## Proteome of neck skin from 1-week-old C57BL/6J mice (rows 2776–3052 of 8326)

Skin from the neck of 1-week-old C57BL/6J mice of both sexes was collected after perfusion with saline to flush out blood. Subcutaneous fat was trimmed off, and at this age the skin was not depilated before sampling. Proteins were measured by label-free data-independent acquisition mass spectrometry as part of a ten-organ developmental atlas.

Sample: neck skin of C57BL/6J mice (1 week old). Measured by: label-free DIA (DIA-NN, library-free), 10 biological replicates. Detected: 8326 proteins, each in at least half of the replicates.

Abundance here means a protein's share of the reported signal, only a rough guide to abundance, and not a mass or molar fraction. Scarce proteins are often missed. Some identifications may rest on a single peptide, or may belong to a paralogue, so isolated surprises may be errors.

| Rank | Symbol | Protein name | Abundance (ppm) | Found in |
| --- | --- | --- | --- | --- |
| 2776 | Rab27b | Ras-related protein Rab-27B | 33 | 10/10 |
| 2777 | Uckl1 | Uridine-cytidine kinase-like 1 | 33 | 10/10 |
| 2778 | Ablim1 | Actin-binding LIM protein 1 | 33 | 10/10 |
| 2779 | Glrx5 | Glutaredoxin-related protein 5, mitochondrial | 33 | 10/10 |
| 2780 | Plod1 | Procollagen-lysine,2-oxoglutarate 5-dioxygenase 1 | 33 | 10/10 |
| 2781 | Myo15a | Unconventional myosin-XV | 33 | 10/10 |
| 2782 | Stk39 | STE20/SPS1-related proline-alanine-rich protein kinase | 32 | 10/10 |
| 2783 | Nnmt | Nicotinamide N-methyltransferase | 32 | 10/10 |
| 2784 | Cd47 | Leukocyte surface antigen CD47 | 32 | 10/10 |
| 2785 | Pgap1 | GPI inositol-deacylase | 32 | 10/10 |
| 2786 | Csrp2 | Cysteine and glycine-rich protein 2 | 32 | 10/10 |
| 2787 | Lsm2 | U6 snRNA-associated Sm-like protein LSm2 | 32 | 10/10 |
| 2788 | Hsd17b8 | (3R)-3-hydroxyacyl-CoA dehydrogenase | 32 | 10/10 |
| 2789 | Ptges2 | Prostaglandin E synthase 2 | 32 | 10/10 |
| 2790 | Ambp | Protein AMBP | 32 | 10/10 |
| 2791 | Tsr2 | Pre-rRNA-processing protein TSR2 homolog | 32 | 10/10 |
| 2792 | Map2k4 | Dual specificity mitogen-activated protein kinase kinase 4 | 32 | 10/10 |
| 2793 | Prpf4 | U4/U6 small nuclear ribonucleoprotein Prp4 | 32 | 10/10 |
| 2794 | Rfc5 | Replication factor C subunit 5 | 32 | 10/10 |
| 2795 | Mrps27 | Small ribosomal subunit protein mS27 | 32 | 10/10 |
| 2796 | Ensa | Alpha-endosulfine | 32 | 10/10 |
| 2797 | Ipo9 | Importin-9 | 32 | 10/10 |
| 2798 | Nipbl | Nipped-B-like protein | 32 | 10/10 |
| 2799 | Prkaa1 | 5'-AMP-activated protein kinase catalytic subunit alpha-1 | 32 | 10/10 |
| 2800 | Krt78 | Keratin 78 | 32 | 10/10 |
| 2801 | Esyt2 | Extended synaptotagmin-2 | 32 | 10/10 |
| 2802 | Rarres1 | Retinoic acid receptor responder (tazarotene-induced) 1 | 32 | 10/10 |
| 2803 | Rab8b | Ras-related protein Rab-8B | 32 | 10/10 |
| 2804 | Slc16a1 | Monocarboxylate transporter 1 | 32 | 10/10 |
| 2805 | Hck | Tyrosine-protein kinase HCK | 32 | 10/10 |
| 2806 | Tbl1x | F-box-like/WD repeat-containing protein TBL1X | 32 | 10/10 |
| 2807 | Apip | Methylthioribulose-1-phosphate dehydratase | 32 | 10/10 |
| 2808 | Cisd2 | CDGSH iron-sulfur domain-containing protein 2 | 32 | 10/10 |
| 2809 | Ppp2r5a | Serine/threonine-protein phosphatase 2A 56 kDa regulatory subunit alpha isoform | 32 | 10/10 |
| 2810 | Erap1 | Endoplasmic reticulum aminopeptidase 1 | 32 | 10/10 |
| 2811 | Cggbp1 | CGG triplet repeat-binding protein 1 | 32 | 10/10 |
| 2812 | Exosc9 | Exosome complex component RRP45 | 32 | 10/10 |
| 2813 | Klc1 | Kinesin light chain 1 | 32 | 10/10 |
| 2814 | Cnot3 | CCR4-NOT transcription complex subunit 3 | 32 | 10/10 |
| 2815 | Ptgs1 | Prostaglandin G/H synthase 1 | 32 | 10/10 |
| 2816 | Itga5 | Integrin alpha-5 | 32 | 10/10 |
| 2817 | Hypk | Huntingtin-interacting protein K | 32 | 10/10 |
| 2818 | Tkfc | Triokinase/FMN cyclase | 32 | 10/10 |
| 2819 | Gng2 | Guanine nucleotide-binding protein G(I)/G(S)/G(O) subunit gamma-2 | 32 | 10/10 |
| 2820 | Atg7 | Ubiquitin-like modifier-activating enzyme ATG7 | 32 | 10/10 |
| 2821 | Ahcyl2 | Putative adenosylhomocysteinase 3 | 32 | 10/10 |
| 2822 | Yes1 | Tyrosine-protein kinase Yes | 32 | 10/10 |
| 2823 | Agps | Alkyldihydroxyacetonephosphate synthase, peroxisomal | 32 | 10/10 |
| 2824 | Vmp1 | Vacuole membrane protein 1 | 32 | 10/10 |
| 2825 | Klk6 | Kallikrein-related-peptidase 6 | 32 | 10/10 |
| 2826 | Rhob | Rho-related GTP-binding protein RhoB | 32 | 10/10 |
| 2827 | Epb41l1 | Band 4.1-like protein 1 | 32 | 10/10 |
| 2828 | Rdh12 | Retinol dehydrogenase 12 | 32 | 10/10 |
| 2829 | Perp | p53 apoptosis effector related to PMP-22 | 32 | 10/10 |
| 2830 | Gys1 | Glycogen [starch] synthase, muscle | 32 | 10/10 |
| 2831 | Dtymk | Thymidylate kinase | 32 | 10/10 |
| 2832 | Ighv1-81 | Immunoglobulin heavy variable 1-81 | 32 | 10/10 |
| 2833 | Sorbs1 | Sorbin and SH3 domain-containing protein 1 | 32 | 10/10 |
| 2834 | Tsnax | Translin-associated protein X | 32 | 10/10 |
| 2835 | Mtnd4 | NADH-ubiquinone oxidoreductase chain 4 | 32 | 10/10 |
| 2836 | Ryr2 | Ryanodine receptor 2 | 32 | 10/10 |
| 2837 | Abhd16a | Phosphatidylserine lipase ABHD16A | 32 | 10/10 |
| 2838 | Mbd3 | Methyl-CpG-binding domain protein 3 | 32 | 10/10 |
| 2839 | Vps28 | Vacuolar protein sorting-associated protein 28 homolog | 32 | 10/10 |
| 2840 | Mrpl38 | Large ribosomal subunit protein mL38 | 32 | 10/10 |
| 2841 | Mrpl43 | Large ribosomal subunit protein mL43 | 32 | 10/10 |
| 2842 | Cybc1 | Cytochrome b-245 chaperone 1 | 32 | 10/10 |
| 2843 | Arid1a | AT-rich interactive domain-containing protein 1A | 32 | 10/10 |
| 2844 | Igfbp7 | Insulin-like growth factor-binding protein 7 | 32 | 10/10 |
| 2845 | Tomm6 | Mitochondrial import receptor subunit TOM6 homolog | 32 | 10/10 |
| 2846 | Brox | BRO1 domain-containing protein BROX | 32 | 10/10 |
| 2847 | Bak1 | Bcl-2 homologous antagonist/killer | 32 | 10/10 |
| 2848 | Nup160 | Nuclear pore complex protein Nup160 | 32 | 10/10 |
| 2849 | Svil | Supervillin | 32 | 10/10 |
| 2850 | Yipf4 | Protein YIPF4 | 31 | 10/10 |
| 2851 | Ncapd2 | Condensin complex subunit 1 | 31 | 10/10 |
| 2852 | Mad2l1 | Mitotic spindle assembly checkpoint protein MAD2A | 31 | 10/10 |
| 2853 | Nt5c3b | 7-methylguanosine phosphate-specific 5'-nucleotidase | 31 | 10/10 |
| 2854 | Hsd17b11 | Estradiol 17-beta-dehydrogenase 11 | 31 | 10/10 |
| 2855 | Serping1 | Plasma protease C1 inhibitor | 31 | 10/10 |
| 2856 | Dlgap4 | Disks large-associated protein 4 | 31 | 10/10 |
| 2857 | Nt5c2 | Cytosolic purine 5'-nucleotidase | 31 | 10/10 |
| 2858 | Gstk1 | Glutathione S-transferase kappa 1 | 31 | 10/10 |
| 2859 | Lig1 | DNA ligase 1 | 31 | 10/10 |
| 2860 | Ppa2 | Inorganic pyrophosphatase 2, mitochondrial | 31 | 10/10 |
| 2861 | Cth | Cystathionine gamma-lyase | 31 | 10/10 |
| 2862 | Dis3l2 | DIS3-like exonuclease 2 | 31 | 10/10 |
| 2863 | Gak | Cyclin-G-associated kinase | 31 | 10/10 |
| 2864 | Plrg1 | Pleiotropic regulator 1 | 31 | 10/10 |
| 2865 | Mapkapk2 | MAP kinase-activated protein kinase 2 | 31 | 10/10 |
| 2866 | Rfc4 | Replication factor C subunit 4 | 31 | 10/10 |
| 2867 | Ibtk | Inhibitor of Bruton tyrosine kinase | 31 | 10/10 |
| 2868 | Ppef2 | Serine/threonine-protein phosphatase with EF-hands 2 | 31 | 10/10 |
| 2869 | Adh6a | Alcohol dehydrogenase 6A (class V) | 31 | 10/10 |
| 2870 | Nt5dc2 | 5'-nucleotidase domain-containing 2 | 31 | 10/10 |
| 2871 | Col5a1 | Collagen alpha-1(V) chain | 31 | 10/10 |
| 2872 | Nup107 | Nuclear pore complex protein Nup107 | 31 | 10/10 |
| 2873 | Carm1 | Histone-arginine methyltransferase CARM1 | 31 | 10/10 |
| 2874 | Cpt1b | Carnitine O-palmitoyltransferase 1, muscle isoform | 31 | 10/10 |
| 2875 | Itih1 | Inter-alpha-trypsin inhibitor heavy chain H1 | 31 | 10/10 |
| 2876 | Sart1 | U4/U6.U5 tri-snRNP-associated protein 1 | 31 | 10/10 |
| 2877 | Gmip | GEM-interacting protein | 31 | 10/10 |
| 2878 | Exosc6 | Exosome complex component MTR3 | 31 | 10/10 |
| 2879 | Msh6 | DNA mismatch repair protein Msh6 | 31 | 10/10 |
| 2880 | Ttbk1 | Tau-tubulin kinase 1 | 31 | 10/10 |
| 2881 | Rbm10 | RNA-binding protein 10 | 31 | 10/10 |
| 2882 | Nop2 | 28S rRNA (cytosine-C(5))-methyltransferase | 31 | 10/10 |
| 2883 | Dctn5 | Dynactin subunit 5 | 31 | 10/10 |
| 2884 | Lrrc40 | Leucine-rich repeat-containing protein 40 | 31 | 10/10 |
| 2885 | Nhlrc2 | NHL repeat-containing protein 2 | 31 | 10/10 |
| 2886 | Elac2 | Zinc phosphodiesterase ELAC protein 2 | 31 | 10/10 |
| 2887 | Gm10358 | Glyceraldehyde-3-phosphate dehydrogenase | 31 | 10/10 |
| 2888 | Pttg1ip | Pituitary tumor-transforming gene 1 protein-interacting protein | 31 | 10/10 |
| 2889 | Cpa3 | Mast cell carboxypeptidase A | 31 | 10/10 |
| 2890 | Psme4 | Proteasome activator complex subunit 4 | 31 | 10/10 |
| 2891 | Pard6b | Partitioning defective 6 homolog beta | 31 | 10/10 |
| 2892 | RO60 | RNA-binding protein Ro60 | 31 | 10/10 |
| 2893 | Stxbp2 | Syntaxin-binding protein 2 | 31 | 10/10 |
| 2894 | Gm28269 | Predicted gene 28269 | 31 | 9/10 |
| 2895 | Vapb | Vesicle-associated membrane protein-associated protein B | 31 | 10/10 |
| 2896 | Spcs1 | Signal peptidase complex subunit 1 | 31 | 10/10 |
| 2897 | Chtop | Chromatin target of PRMT1 protein | 31 | 10/10 |
| 2898 | Ppp1r2 | Protein phosphatase inhibitor 2 | 31 | 10/10 |
| 2899 | Smpd2 | Sphingomyelin phosphodiesterase 2 | 31 | 10/10 |
| 2900 | Atl2 | Atlastin-2 | 31 | 10/10 |
| 2901 | Man2b1 | Lysosomal alpha-mannosidase | 31 | 10/10 |
| 2902 | Brix1 | Ribosome biogenesis protein BRX1 homolog | 31 | 10/10 |
| 2903 | Diaph1 | Protein diaphanous homolog 1 | 31 | 10/10 |
| 2904 | Nefh | Neurofilament heavy polypeptide | 30 | 8/10 |
| 2905 | Coq9 | Ubiquinone biosynthesis protein COQ9, mitochondrial | 30 | 10/10 |
| 2906 | Wdr26 | WD repeat-containing protein 26 | 30 | 10/10 |
| 2907 | Igkv8-30 | Immunoglobulin kappa chain variable 8-30 | 30 | 10/10 |
| 2908 | Maob | Amine oxidase [flavin-containing] B | 30 | 10/10 |
| 2909 | Zpr1 | Zinc finger protein ZPR1 | 30 | 10/10 |
| 2910 | Dnajc11 | DnaJ homolog subfamily C member 11 | 30 | 10/10 |
| 2911 | Ap3m1 | AP-3 complex subunit mu-1 | 30 | 10/10 |
| 2912 | Pon2 | Serum paraoxonase/arylesterase 2 | 30 | 10/10 |
| 2913 | Chmp2b | Charged multivesicular body protein 2b | 30 | 10/10 |
| 2914 | Gpc1 | Glypican-1 | 30 | 10/10 |
| 2915 | Keap1 | Kelch-like ECH-associated protein 1 | 30 | 10/10 |
| 2916 | Rhoc | Rho-related GTP-binding protein RhoC | 30 | 10/10 |
| 2917 | Cmbl | Carboxymethylenebutenolidase homolog | 30 | 10/10 |
| 2918 | Arpin | Arpin | 30 | 10/10 |
| 2919 | Igkv5-39 | Immunoglobulin kappa variable 5-39 | 30 | 10/10 |
| 2920 | Col2a1 | Collagen alpha-1(II) chain | 30 | 7/10 |
| 2921 | Hmgcl | Hydroxymethylglutaryl-CoA lyase, mitochondrial | 30 | 10/10 |
| 2922 | Map2 | Microtubule-associated protein 2 | 30 | 10/10 |
| 2923 | Tacc2 | Transforming acidic coiled-coil-containing protein 2 | 30 | 10/10 |
| 2924 | Agt | Angiotensinogen | 30 | 10/10 |
| 2925 | Tln2 | Talin-2 | 30 | 10/10 |
| 2926 | Tmx4 | Thioredoxin-related transmembrane protein 4 | 30 | 10/10 |
| 2927 | Brd4 | Bromodomain-containing protein 4 | 30 | 10/10 |
| 2928 | Get4 | Golgi to ER traffic protein 4 homolog | 30 | 10/10 |
| 2929 | Bccip | BRCA2 and CDKN1A-interacting protein | 30 | 10/10 |
| 2930 | Cc2d1b | Coiled-coil and C2 domain-containing protein 1B | 30 | 10/10 |
| 2931 | Eef1e1 | Eukaryotic translation elongation factor 1 epsilon-1 | 30 | 10/10 |
| 2932 | Enah | Protein enabled homolog | 30 | 10/10 |
| 2933 | Pcyt2 | Ethanolamine-phosphate cytidylyltransferase | 30 | 10/10 |
| 2934 | Git1 | ARF GTPase-activating protein GIT1 | 30 | 10/10 |
| 2935 | Itpr1 | Inositol 1,4,5-trisphosphate-gated calcium channel ITPR1 | 30 | 10/10 |
| 2936 | Mccc2 | Methylcrotonoyl-CoA carboxylase beta chain, mitochondrial | 30 | 10/10 |
| 2937 | Hephl1 | Ferroxidase HEPHL1 | 30 | 10/10 |
| 2938 | Nxt1 | NTF2-related export protein 1 | 30 | 10/10 |
| 2939 | Msh2 | DNA mismatch repair protein Msh2 | 30 | 10/10 |
| 2940 | Mrpl17 | Large ribosomal subunit protein bL17m | 30 | 10/10 |
| 2941 | Rabgap1 | Rab GTPase-activating protein 1 | 30 | 10/10 |
| 2942 | Dnajc9 | DnaJ homolog subfamily C member 9 | 30 | 10/10 |
| 2943 | Ap3s1 | AP-3 complex subunit sigma-1 | 30 | 10/10 |
| 2944 | Nek5 | Serine/threonine-protein kinase Nek5 | 30 | 7/10 |
| 2945 | Itga1 | Integrin alpha-1 | 30 | 10/10 |
| 2946 | Col16a1 | Collagen alpha-1(XVI) chain | 30 | 10/10 |
| 2947 | Dnajc2 | DnaJ homolog subfamily C member 2 | 30 | 10/10 |
| 2948 | Ighv7-3 | Immunoglobulin heavy variable 7-3 | 30 | 10/10 |
| 2949 | Tsc22d4 | TSC22 domain family protein 4 | 30 | 10/10 |
| 2950 | Pgm3 | Phosphoacetylglucosamine mutase | 30 | 10/10 |
| 2951 | Akap12 | A-kinase anchor protein 12 | 30 | 10/10 |
| 2952 | Rhot1 | Mitochondrial Rho GTPase 1 | 30 | 10/10 |
| 2953 | Nub1 | NEDD8 ultimate buster 1 | 30 | 10/10 |
| 2954 | Bpnt2 | Golgi-resident adenosine 3',5'-bisphosphate 3'-phosphatase | 30 | 10/10 |
| 2955 | Ppan | Suppressor of SWI4 1 homolog | 30 | 10/10 |
| 2956 | Pex14 | Peroxisomal membrane protein PEX14 | 30 | 10/10 |
| 2957 | Gmpr2 | GMP reductase 2 | 30 | 10/10 |
| 2958 | Thoc6 | THO complex subunit 6 homolog | 30 | 10/10 |
| 2959 | Chmp5 | Charged multivesicular body protein 5 | 30 | 10/10 |
| 2960 | Slc44a4 | Choline transporter-like protein 4 | 30 | 8/10 |
| 2961 | Isoc2a | Isochorismatase domain-containing protein 2A | 30 | 10/10 |
| 2962 | Map2k7 | Dual specificity mitogen-activated protein kinase kinase 7 | 30 | 10/10 |
| 2963 | Acad11 | Acyl-CoA dehydrogenase family member 11 | 30 | 10/10 |
| 2964 | Lrrfip1 | Leucine-rich repeat flightless-interacting protein 1 | 30 | 10/10 |
| 2965 | Clic3 | Chloride intracellular channel protein 3 | 30 | 10/10 |
| 2966 | Tmem119 | Transmembrane protein 119 | 29 | 10/10 |
| 2967 | Kank2 | KN motif and ankyrin repeat domain-containing protein 2 | 29 | 10/10 |
| 2968 | Gemin5 | Gem-associated protein 5 | 29 | 10/10 |
| 2969 | Vti1b | Vesicle transport through interaction with t-SNAREs homolog 1B | 29 | 10/10 |
| 2970 | Sorbs3 | Vinexin | 29 | 10/10 |
| 2971 | Lcmt1 | Leucine carboxyl methyltransferase 1 | 29 | 10/10 |
| 2972 | 4930447F04Rik | RIKEN cDNA 4930447F04 gene | 29 | 10/10 |
| 2973 | Dcaf8 | DDB1- and CUL4-associated factor 8 | 29 | 10/10 |
| 2974 | Lrrc20 | Leucine-rich repeat-containing protein 20 | 29 | 10/10 |
| 2975 | Bud31 | Protein BUD31 homolog | 29 | 10/10 |
| 2976 | Pla2g4a | Cytosolic phospholipase A2 | 29 | 10/10 |
| 2977 | Cwc15 | Spliceosome-associated protein CWC15 homolog | 29 | 10/10 |
| 2978 | Rrp12 | RRP12-like protein | 29 | 10/10 |
| 2979 | Tspan3 | Tetraspanin-3 | 29 | 10/10 |
| 2980 | Stk11ip | Serine/threonine-protein kinase 11-interacting protein | 29 | 6/10 |
| 2981 | Cox17 | Cytochrome c oxidase copper chaperone | 29 | 10/10 |
| 2982 | Prpsap1 | Phosphoribosyl pyrophosphate synthase-associated protein 1 | 29 | 10/10 |
| 2983 | Dhx29 | ATP-dependent RNA helicase DHX29 | 29 | 10/10 |
| 2984 | Spryd4 | SPRY domain-containing protein 4 | 29 | 10/10 |
| 2985 | Parn | Poly(A)-specific ribonuclease PARN | 29 | 10/10 |
| 2986 | Grm5 | Metabotropic glutamate receptor 5 | 29 | 7/10 |
| 2987 | Seh1l | Nucleoporin SEH1 | 29 | 10/10 |
| 2988 | Osbpl11 | Oxysterol-binding protein-related protein 11 | 29 | 10/10 |
| 2989 | Drc3 | Dynein regulatory complex subunit 3 | 29 | 9/10 |
| 2990 | Rfc2 | Replication factor C subunit 2 | 29 | 10/10 |
| 2991 | Gbf1 | Golgi-specific brefeldin A-resistance guanine nucleotide exchange factor 1 | 29 | 10/10 |
| 2992 | Nup188 | Nucleoporin NUP188 | 29 | 10/10 |
| 2993 | Exosc7 | Exosome complex exonuclease RRP42 | 29 | 10/10 |
| 2994 | Gfpt1 | Glutamine--fructose-6-phosphate aminotransferase [isomerizing] 1 | 29 | 10/10 |
| 2995 | Frmd5 | FERM domain-containing protein 5 | 29 | 10/10 |
| 2996 | Akap8 | A-kinase anchor protein 8 | 29 | 10/10 |
| 2997 | Clca3a2 | Chloride channel accessory 3A2 | 29 | 10/10 |
| 2998 | Poldip2 | Polymerase delta-interacting protein 2 | 29 | 10/10 |
| 2999 | Acbd3 | Golgi resident protein GCP60 | 29 | 10/10 |
| 3000 | Camsap3 | Calmodulin-regulated spectrin-associated protein 3 | 29 | 10/10 |
| 3001 | Rdh16 | Retinol dehydrogenase 16 | 29 | 10/10 |
| 3002 | Lman2l | VIP36-like protein | 29 | 10/10 |
| 3003 | Rdh7 | Retinol dehydrogenase 7 | 29 | 10/10 |
| 3004 | Nup50 | Nuclear pore complex protein Nup50 | 29 | 10/10 |
| 3005 | Ggt1 | Glutathione hydrolase 1 proenzyme | 29 | 10/10 |
| 3006 | Ggt5 | Glutathione hydrolase 5 proenzyme | 29 | 10/10 |
| 3007 | Frg1 | Protein FRG1 | 29 | 10/10 |
| 3008 | Cebpb | CCAAT/enhancer-binding protein beta | 29 | 10/10 |
| 3009 | Itga7 | Integrin alpha-7 | 29 | 10/10 |
| 3010 | Abcf3 | ATP-binding cassette sub-family F member 3 | 29 | 10/10 |
| 3011 | Rbm4 | RNA-binding protein 4 | 29 | 10/10 |
| 3012 | Acot3 | Acyl-coenzyme A thioesterase 3 | 29 | 10/10 |
| 3013 | Coq6 | Ubiquinone biosynthesis monooxygenase COQ6, mitochondrial | 29 | 10/10 |
| 3014 | Golga4 | Golgin subfamily A member 4 | 29 | 10/10 |
| 3015 | Pgm5 | Phosphoglucomutase-like protein 5 | 29 | 10/10 |
| 3016 | Palm | Paralemmin-1 | 29 | 10/10 |
| 3017 | Pcbd2 | Pterin-4-alpha-carbinolamine dehydratase 2 | 29 | 10/10 |
| 3018 | Vsnl1 | Visinin-like protein 1 | 29 | 10/10 |
| 3019 | Gprc5d | G-protein coupled receptor family C group 5 member D | 29 | 10/10 |
| 3020 | Chordc1 | Cysteine and histidine-rich domain-containing protein 1 | 29 | 10/10 |
| 3021 | Erc1 | ELKS/Rab6-interacting/CAST family member 1 | 29 | 10/10 |
| 3022 | Ndrg3 | Protein NDRG3 | 29 | 10/10 |
| 3023 | Pigs | GPI-anchor transamidase component PIGS | 29 | 10/10 |
| 3024 | Cybrd1 | Plasma membrane ascorbate-dependent reductase CYBRD1 | 29 | 10/10 |
| 3025 | Nup58 | Nucleoporin p58/p45 | 29 | 10/10 |
| 3026 | Palmd | Palmdelphin | 29 | 10/10 |
| 3027 | Fbp2 | Fructose-1,6-bisphosphatase isozyme 2 | 29 | 10/10 |
| 3028 | Prkci | Protein kinase C iota type | 29 | 10/10 |
| 3029 | Q91Z58 | Uncharacterized protein C6orf132 homolog | 29 | 10/10 |
| 3030 | Bles03 | UPF0696 protein C11orf68 homolog | 29 | 10/10 |
| 3031 | Pla2g4b | Cytosolic phospholipase A2 beta | 29 | 10/10 |
| 3032 | Pigk | GPI-anchor transamidase | 28 | 10/10 |
| 3033 | Bacc1 | BPTF-associated chromatin complex component 1 | 28 | 10/10 |
| 3034 | Ddx18 | ATP-dependent RNA helicase DDX18 | 28 | 10/10 |
| 3035 | Art3 | Ecto-ADP-ribosyltransferase 3 | 28 | 10/10 |
| 3036 | Wasl | Actin nucleation-promoting factor WASL | 28 | 10/10 |
| 3037 | Herc4 | Probable E3 ubiquitin-protein ligase HERC4 | 28 | 10/10 |
| 3038 | Hexa | Beta-hexosaminidase subunit alpha | 28 | 10/10 |
| 3039 | Cog7 | Conserved oligomeric Golgi complex subunit 7 | 28 | 10/10 |
| 3040 | Opa1 | Dynamin-like GTPase OPA1, mitochondrial | 28 | 10/10 |
| 3041 | Unc119b | Protein unc-119 homolog B | 28 | 10/10 |
| 3042 | Epcam | Epithelial cell adhesion molecule | 28 | 10/10 |
| 3043 | Ece1 | Endothelin-converting enzyme 1 | 28 | 10/10 |
| 3044 | Anapc1 | Anaphase-promoting complex subunit 1 | 28 | 10/10 |
| 3045 | Retn | Resistin | 28 | 10/10 |
| 3046 | Dsc2 | Desmocollin-2 | 28 | 10/10 |
| 3047 | Kif1b | Kinesin-like protein KIF1B | 28 | 10/10 |
| 3048 | Fip1l1 | Pre-mRNA 3'-end-processing factor FIP1 | 28 | 10/10 |
| 3049 | Nup62 | Nuclear pore glycoprotein p62 | 28 | 10/10 |
| 3050 | Rnf39 | Ring finger protein 39 | 28 | 10/10 |
| 3051 | Rev1 | DNA repair protein REV1 | 28 | 10/10 |
| 3052 | Ube4b | Ubiquitin conjugation factor E4 B | 28 | 10/10 |